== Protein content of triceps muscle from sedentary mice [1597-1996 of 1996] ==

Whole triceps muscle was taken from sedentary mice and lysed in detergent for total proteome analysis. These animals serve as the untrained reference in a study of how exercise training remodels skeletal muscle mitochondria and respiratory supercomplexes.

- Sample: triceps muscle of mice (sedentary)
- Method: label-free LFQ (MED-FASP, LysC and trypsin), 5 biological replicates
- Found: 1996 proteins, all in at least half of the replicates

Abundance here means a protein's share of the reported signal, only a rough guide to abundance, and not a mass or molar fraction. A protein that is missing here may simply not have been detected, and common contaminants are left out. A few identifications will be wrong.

- Slc25a1: 3.3 ppm, found in 4 of 5
- Rbfox2: 3.3 ppm
- Metap2: 3.3 ppm, found in 4 of 5
- Gsk3a: 3.3 ppm
- Jup: 3.2 ppm
- Thumpd3: 3.2 ppm, found in 4 of 5
- Ripk1: 3.2 ppm, found in 3 of 5
- Uqcc2: 3.2 ppm
- G3bp2: 3.2 ppm
- Irgq: 3.2 ppm
- Mcee: 3.2 ppm
- Pmm2: 3.2 ppm, found in 4 of 5
- Tor1aip2: 3.1 ppm, found in 4 of 5
- Cd34: 3.1 ppm
- Fam98a: 3.1 ppm
- Inppl1: 3.1 ppm
- Cp: 3.1 ppm
- Ecsit: 3.1 ppm, found in 4 of 5
- Mrpl39: 3.1 ppm, found in 3 of 5
- Spryd4: 3.1 ppm
- Hook3: 3.1 ppm
- Irgm1: 3.1 ppm
- Ppic: 3.1 ppm
- Lman1: 3 ppm
- Lactb2: 3 ppm, found in 4 of 5
- Cst3: 3 ppm, found in 3 of 5
- Cdh2: 3 ppm, found in 3 of 5
- Mrpl17: 3 ppm
- Dnaja3: 3 ppm
- Mrpl37: 3 ppm
- Ric8a: 3 ppm, found in 4 of 5
- Stt3b: 3 ppm
- Pfdn6: 3 ppm, found in 4 of 5
- Pafah1b2: 3 ppm, found in 3 of 5
- S100a4: 3 ppm
- Cilp: 3 ppm, found in 4 of 5
- Ppp2r5e: 2.9 ppm, found in 3 of 5
- Mrpl12: 2.9 ppm
- Tars2: 2.9 ppm, found in 3 of 5
- Tmx3: 2.9 ppm, found in 4 of 5
- Fahd1: 2.9 ppm, found in 4 of 5
- Alg3: 2.9 ppm
- Q8VE95 UPF0598 protein C8orf82 homolog: 2.9 ppm, found in 4 of 5
- Tmed9: 2.9 ppm, found in 3 of 5
- Rab5b: 2.9 ppm
- Atg9a: 2.9 ppm, found in 4 of 5
- Mmab: 2.8 ppm
- Inpp1: 2.8 ppm, found in 4 of 5
- Map1lc3a/Map1lc3b: 2.8 ppm
- Mcat: 2.8 ppm
- Mybbp1a: 2.8 ppm
- Psph: 2.8 ppm
- Mob2: 2.8 ppm
- FAM120A: 2.8 ppm
- Uap1l1: 2.8 ppm
- Mapre3: 2.8 ppm
- Afm: 2.8 ppm
- Sec61a2: 2.7 ppm, found in 4 of 5
- Gstm4: 2.7 ppm, found in 3 of 5
- Man2c1: 2.7 ppm
- Rps6kb2: 2.7 ppm, found in 4 of 5
- Maoa: 2.7 ppm
- Pon2: 2.7 ppm
- Anpep: 2.7 ppm
- Arpp19: 2.6 ppm
- Vps26a: 2.6 ppm, found in 4 of 5
- Sirt5: 2.6 ppm, found in 4 of 5
- Thtpa: 2.6 ppm, found in 4 of 5
- Trip10: 2.6 ppm, found in 3 of 5
- P03987 Ig gamma-3 chain C region: 2.6 ppm
- Sorbs3: 2.6 ppm, found in 4 of 5
- Lrrc38: 2.5 ppm
- Srsf7: 2.5 ppm
- F2: 2.5 ppm, found in 4 of 5
- Cdv3: 2.5 ppm
- Gss: 2.5 ppm, found in 3 of 5
- Myh10: 2.5 ppm, found in 3 of 5
- Ifitm2: 2.4 ppm, found in 4 of 5
- Nadk2: 2.4 ppm
- Rbm39: 2.4 ppm, found in 3 of 5
- Reep1: 2.4 ppm, found in 4 of 5
- Iba57: 2.4 ppm, found in 3 of 5
- Denr: 2.4 ppm, found in 4 of 5
- Sumo2/Sumo3: 2.4 ppm, found in 3 of 5
- Tcerg1: 2.4 ppm, found in 4 of 5
- Stk38l: 2.4 ppm, found in 4 of 5
- Itih3: 2.4 ppm
- Lrrc59: 2.4 ppm
- Nudc: 2.4 ppm, found in 4 of 5
- Tomm70: 2.4 ppm
- Nrdc: 2.4 ppm
- Slk: 2.4 ppm
- Fabp5: 2.4 ppm
- Tbc1d1: 2.4 ppm, found in 3 of 5
- Kif1c: 2.3 ppm
- Eif5b: 2.3 ppm
- Acyp1: 2.3 ppm, found in 3 of 5
- Ddx21: 2.3 ppm
- Erlin2: 2.3 ppm, found in 4 of 5
- Cd9: 2.3 ppm, found in 4 of 5
- Noc2l: 2.3 ppm, found in 3 of 5
- Cpped1: 2.3 ppm
- Tiprl: 2.3 ppm, found in 3 of 5
- Ndufaf1: 2.3 ppm
- Nae1: 2.3 ppm, found in 4 of 5
- Cds2: 2.3 ppm
- Ptcd3: 2.2 ppm, found in 3 of 5
- Gmppb: 2.2 ppm
- Por: 2.2 ppm
- Sec61g: 2.2 ppm
- Cdc37: 2.2 ppm
- Usp4: 2.2 ppm, found in 4 of 5
- Dhrs11: 2.2 ppm, found in 4 of 5
- Rpl36a: 2.2 ppm, found in 4 of 5
- Ubap2l: 2.2 ppm, found in 4 of 5
- Ttc19: 2.2 ppm
- Rragc/Rragd: 2.2 ppm, found in 3 of 5
- Adrm1: 2.2 ppm, found in 4 of 5
- Vps29: 2.2 ppm
- CEFIP: 2.1 ppm, found in 4 of 5
- Mief2: 2.1 ppm, found in 4 of 5
- Eif3g: 2.1 ppm, found in 4 of 5
- Eepd1: 2.1 ppm, found in 4 of 5
- Mbnl1/Mbnl2: 2.1 ppm, found in 3 of 5
- Hmbs: 2.1 ppm, found in 3 of 5
- Q91V76 Ester hydrolase C11orf54 homolog: 2.1 ppm, found in 4 of 5
- Zmpste24: 2.1 ppm
- Retreg3: 2.1 ppm, found in 4 of 5
- Lin7c/Lin7a: 2.1 ppm
- Trappc3: 2 ppm, found in 3 of 5
- Flnb: 2 ppm
- Pam16: 2 ppm, found in 3 of 5
- Mup18: 2 ppm
- Arih2: 2 ppm, found in 3 of 5
- Ppp6r3: 2 ppm, found in 3 of 5
- Pdgfrb: 2 ppm, found in 3 of 5
- Hyou1: 1.9 ppm
- Cstb: 1.9 ppm, found in 4 of 5
- Hnrnpr: 1.9 ppm
- Ddah2: 1.9 ppm
- Hsdl1: 1.9 ppm, found in 3 of 5
- Ube2i: 1.9 ppm
- Gls: 1.9 ppm, found in 4 of 5
- Dync1li1: 1.9 ppm
- Ndufaf3: 1.9 ppm, found in 4 of 5
- Txndc12: 1.9 ppm, found in 4 of 5
- Emc2: 1.8 ppm, found in 3 of 5
- Chmp4b: 1.8 ppm, found in 3 of 5
- Mapkapk2: 1.8 ppm, found in 4 of 5
- Ubl5: 1.8 ppm, found in 4 of 5
- Myo6: 1.8 ppm, found in 3 of 5
- Psmg2: 1.8 ppm
- Pacsin2: 1.8 ppm
- Mtch1: 1.8 ppm, found in 3 of 5
- Ttll12: 1.8 ppm
- Ctnnb1: 1.8 ppm
- Tmed7: 1.8 ppm, found in 3 of 5
- Copb2: 1.8 ppm
- Sdf2: 1.8 ppm, found in 4 of 5
- Smpd2: 1.8 ppm
- Myo18b: 1.8 ppm, found in 4 of 5
- Poldip2: 1.8 ppm, found in 3 of 5
- Lmf1: 1.8 ppm, found in 3 of 5
- Fdps: 1.8 ppm
- Enoph1: 1.8 ppm, found in 3 of 5
- Pcyt1a: 1.8 ppm, found in 3 of 5
- Cope: 1.7 ppm
- Ppme1: 1.7 ppm
- Slc25a35: 1.7 ppm, found in 4 of 5
- Mrps9: 1.7 ppm
- 1110002E22Rik: 1.7 ppm
- Mrpl23: 1.7 ppm, found in 3 of 5
- Emc7: 1.7 ppm, found in 4 of 5
- Fam98b: 1.7 ppm, found in 4 of 5
- Nup93: 1.7 ppm, found in 3 of 5
- Spcs2: 1.7 ppm, found in 4 of 5
- Comp: 1.6 ppm, found in 3 of 5
- Arl2: 1.6 ppm, found in 4 of 5
- Prmt5: 1.6 ppm
- Dnajb11: 1.6 ppm, found in 3 of 5
- Gatad2b: 1.6 ppm, found in 3 of 5
- Xpnpep1: 1.6 ppm, found in 4 of 5
- Hm13: 1.6 ppm, found in 4 of 5
- Top2b: 1.6 ppm, found in 4 of 5
- Nans: 1.6 ppm
- Add1: 1.6 ppm, found in 3 of 5
- Adpgk: 1.6 ppm
- Khdrbs1: 1.6 ppm
- Ranbp1: 1.5 ppm, found in 3 of 5
- Uba3: 1.5 ppm
- Ddah1: 1.5 ppm, found in 4 of 5
- Dnajc19: 1.5 ppm, found in 3 of 5
- Sec11a: 1.5 ppm
- Pelo: 1.5 ppm, found in 3 of 5
- Wdr82: 1.5 ppm, found in 3 of 5
- Ndufaf4: 1.5 ppm, found in 3 of 5
- Lpcat3: 1.5 ppm, found in 3 of 5
- Prkcq: 1.5 ppm, found in 4 of 5
- Cspg4: 1.5 ppm
- Sec24b: 1.5 ppm, found in 3 of 5
- Dtd1: 1.4 ppm, found in 3 of 5
- Gmfb: 1.4 ppm, found in 3 of 5
- S100a13: 1.4 ppm, found in 3 of 5
- Skic2: 1.4 ppm, found in 3 of 5
- Abhd12: 1.4 ppm
- Pofut2: 1.4 ppm, found in 3 of 5
- Cast: 1.4 ppm
- Atp1b3: 1.4 ppm, found in 4 of 5
- Arfgap2: 1.4 ppm, found in 3 of 5
- Ranbp2: 1.4 ppm
- Ap1g1: 1.4 ppm
- Clcn1: 1.4 ppm, found in 4 of 5
- Cdc34: 1.4 ppm, found in 3 of 5
- Eef1e1: 1.4 ppm
- Map1s: 1.4 ppm
- Arpc1b: 1.4 ppm
- Nherf2: 1.4 ppm, found in 4 of 5
- Akt2: 1.3 ppm
- Pdia4: 1.3 ppm
- Qki: 1.3 ppm, found in 3 of 5
- Manf: 1.3 ppm
- Ndufv3: 1.3 ppm, found in 3 of 5
- Flad1: 1.3 ppm
- Mrpl49: 1.3 ppm, found in 3 of 5
- Drg1: 1.3 ppm, found in 3 of 5
- Sars2: 1.3 ppm, found in 3 of 5
- Sgta: 1.3 ppm
- Nup155: 1.3 ppm, found in 4 of 5
- Chchd4: 1.3 ppm, found in 3 of 5
- Arpc5: 1.3 ppm
- Fscn1: 1.3 ppm
- Rbm3: 1.3 ppm
- Otud6b: 1.3 ppm, found in 3 of 5
- Prkca: 1.2 ppm, found in 4 of 5
- Eif4g2: 1.2 ppm, found in 4 of 5
- Nes: 1.2 ppm
- Spart: 1.2 ppm, found in 4 of 5
- Prpf8: 1.2 ppm
- Ipo4: 1.2 ppm, found in 3 of 5
- Myg1: 1.2 ppm, found in 4 of 5
- Nudcd1: 1.2 ppm, found in 3 of 5
- Mrpl9: 1.2 ppm, found in 4 of 5
- Lasp1: 1.2 ppm
- Flot1: 1.2 ppm, found in 3 of 5
- Fmo1: 1.1 ppm
- Ctnna1: 1.1 ppm, found in 4 of 5
- Vps26b: 1.1 ppm, found in 4 of 5
- Bzw1: 1.1 ppm, found in 4 of 5
- Ptpn11: 1.1 ppm, found in 3 of 5
- Sntb2: 1.1 ppm
- Hnrnpc: 1.1 ppm
- Nmt1: 1.1 ppm, found in 3 of 5
- Ptrhd1: 1.1 ppm, found in 3 of 5
- Parp3: 1.1 ppm, found in 3 of 5
- Prrc1: 1.1 ppm, found in 3 of 5
- Plcd1: 1.1 ppm, found in 3 of 5
- Asb5: 1.1 ppm, found in 3 of 5
- Naa15: 1 ppm
- Pcyt2: 1 ppm, found in 4 of 5
- Eftud2: 1 ppm, found in 4 of 5
- Atg7: 1 ppm, found in 4 of 5
- Stx12: 1 ppm
- Zyx: 1 ppm, found in 3 of 5
- Hspa4l: 1 ppm, found in 3 of 5
- Myadm: 1 ppm
- Cacybp: 0.98 ppm, found in 4 of 5
- Snx3: 0.95 ppm, found in 3 of 5
- Dctpp1: 0.95 ppm, found in 3 of 5
- Prrc2c: 0.94 ppm, found in 3 of 5
- Lman2l: 0.94 ppm, found in 3 of 5
- Ctps1: 0.94 ppm, found in 4 of 5
- Chchd10: 0.93 ppm, found in 3 of 5
- Eif2b2: 0.93 ppm, found in 3 of 5
- Sec13: 0.92 ppm, found in 3 of 5
- Ddx5: 0.92 ppm
- Apex1: 0.9 ppm, found in 3 of 5
- Aacs: 0.89 ppm, found in 4 of 5
- Dhrs7: 0.89 ppm, found in 4 of 5
- Ensa: 0.88 ppm, found in 3 of 5
- Txndc5: 0.88 ppm, found in 4 of 5
- Popdc1: 0.86 ppm, found in 3 of 5
- Spag9: 0.85 ppm, found in 3 of 5
- Macf1: 0.84 ppm
- Eif2a: 0.83 ppm
- Dnajc13: 0.82 ppm, found in 4 of 5
- Acat2: 0.82 ppm
- Rps21: 0.81 ppm, found in 4 of 5
- Mat2a: 0.81 ppm
- Mia3: 0.81 ppm
- Emd: 0.8 ppm, found in 3 of 5
- Wdr11: 0.79 ppm, found in 3 of 5
- Srsf2: 0.77 ppm
- Faf2: 0.76 ppm
- Emilin1: 0.76 ppm, found in 4 of 5
- Cul1: 0.75 ppm, found in 4 of 5
- Utrn: 0.75 ppm, found in 3 of 5
- Nt5c: 0.74 ppm, found in 3 of 5
- Srp14: 0.74 ppm, found in 3 of 5
- Fbl: 0.72 ppm
- Igbp1: 0.71 ppm
- Eif2b4: 0.7 ppm
- Dhx15: 0.69 ppm
- Smc3: 0.66 ppm, found in 4 of 5
- Ssb: 0.65 ppm, found in 4 of 5
- Fam136a: 0.65 ppm, found in 4 of 5
- Arpc3: 0.64 ppm, found in 3 of 5
- Pea15: 0.63 ppm, found in 3 of 5
- Tceal5/Tceal3: 0.63 ppm, found in 3 of 5
- Atxn2: 0.61 ppm, found in 4 of 5
- Obsl1: 0.61 ppm
- Plbd2: 0.61 ppm
- Abcf1: 0.6 ppm, found in 4 of 5
- Prkcsh: 0.6 ppm
- Cbx3: 0.59 ppm, found in 3 of 5
- Hcfc1: 0.58 ppm, found in 4 of 5
- Mydgf: 0.58 ppm, found in 4 of 5
- Bag1: 0.58 ppm, found in 3 of 5
- Usp19: 0.58 ppm, found in 3 of 5
- Asah1: 0.57 ppm, found in 4 of 5
- Pgm3: 0.57 ppm, found in 3 of 5
- Mocs3: 0.56 ppm, found in 4 of 5
- Sec31a: 0.56 ppm
- Epb41l2: 0.54 ppm, found in 4 of 5
- Snrnp70: 0.54 ppm, found in 4 of 5
- Sf3b3: 0.53 ppm, found in 4 of 5
- Ifi204: 0.52 ppm, found in 3 of 5
- Ddx56: 0.52 ppm, found in 3 of 5
- Pfkl: 0.52 ppm, found in 3 of 5
- Csnk1a1: 0.51 ppm, found in 3 of 5
- Pak2: 0.5 ppm, found in 3 of 5
- Slc3a2: 0.5 ppm, found in 4 of 5
- Coro1c: 0.5 ppm, found in 3 of 5
- Mark2: 0.5 ppm, found in 3 of 5
- Igf2r: 0.49 ppm
- Snx5: 0.48 ppm
- Edc4: 0.46 ppm
- Lims1: 0.45 ppm, found in 4 of 5
- Dnaja1: 0.45 ppm, found in 4 of 5
- Cbx1: 0.43 ppm, found in 3 of 5
- F6QH50: 0.42 ppm
- Tpr: 0.41 ppm
- Birc6: 0.41 ppm, found in 4 of 5
- Rbmx: 0.41 ppm
- Pex11b: 0.4 ppm, found in 4 of 5
- Polr2b: 0.4 ppm, found in 4 of 5
- Psmg1: 0.39 ppm, found in 3 of 5
- Sec62: 0.38 ppm, found in 4 of 5
- Slc29a1: 0.38 ppm, found in 3 of 5
- Hmga1: 0.37 ppm, found in 3 of 5
- Tbcd: 0.36 ppm, found in 4 of 5
- Timm10: 0.35 ppm, found in 3 of 5
- Csrp1: 0.35 ppm, found in 4 of 5
- Epb41l3: 0.33 ppm, found in 4 of 5
- Ruvbl1: 0.33 ppm, found in 4 of 5
- Smap: 0.33 ppm, found in 4 of 5
- Sec16a: 0.33 ppm, found in 4 of 5
- Snrnp200: 0.32 ppm, found in 4 of 5
- Nbas: 0.32 ppm, found in 4 of 5
- Rrbp1: 0.31 ppm
- Cap1: 0.3 ppm
- Dnajc3: 0.3 ppm, found in 3 of 5
- Mtor: 0.29 ppm, found in 3 of 5
- Nono: 0.29 ppm
- Naalad2: 0.28 ppm, found in 3 of 5
- Lrp1: 0.28 ppm
- Srp72: 0.27 ppm, found in 4 of 5
- Dync1li2: 0.27 ppm, found in 3 of 5
- Lsm12: 0.26 ppm, found in 3 of 5
- Zc3h15: 0.26 ppm, found in 3 of 5
- Hnrnpul1: 0.24 ppm, found in 3 of 5
- Pcnp: 0.23 ppm, found in 3 of 5
- Klc1: 0.22 ppm, found in 4 of 5
- Cyfip1: 0.22 ppm, found in 4 of 5
- Cpsf6: 0.22 ppm, found in 3 of 5
- Trim28: 0.22 ppm, found in 4 of 5
- Flii: 0.21 ppm
- P4ha2: 0.21 ppm, found in 3 of 5
- Pfdn1: 0.21 ppm, found in 3 of 5
- Arhgef2: 0.2 ppm, found in 3 of 5
- Atl3: 0.2 ppm, found in 3 of 5
- Mrc2: 0.19 ppm, found in 4 of 5
- Cdc23: 0.18 ppm, found in 4 of 5
- Nop58: 0.17 ppm
- Safb: 0.17 ppm, found in 4 of 5
- Usp7: 0.16 ppm, found in 3 of 5
- Cad: 0.16 ppm, found in 4 of 5
- Map7d1: 0.16 ppm, found in 3 of 5
- Srp68: 0.16 ppm, found in 4 of 5
- Ctnnd1: 0.15 ppm, found in 4 of 5
- Chd4: 0.15 ppm, found in 3 of 5
- Hnrnpul2: 0.14 ppm, found in 3 of 5
- Tm9sf2: 0.1 ppm, found in 4 of 5
- Smarca5: 0.093 ppm, found in 3 of 5
- Pnn: 0.092 ppm, found in 4 of 5
- Api5: 0.076 ppm, found in 3 of 5
- Hnrnpll: 0.073 ppm
- Thrap3: 0.071 ppm, found in 3 of 5
- Scd2: 0.064 ppm, found in 3 of 5
- Atxn2l: 0.051 ppm, found in 3 of 5
- Sf3b1: 0.048 ppm, found in 3 of 5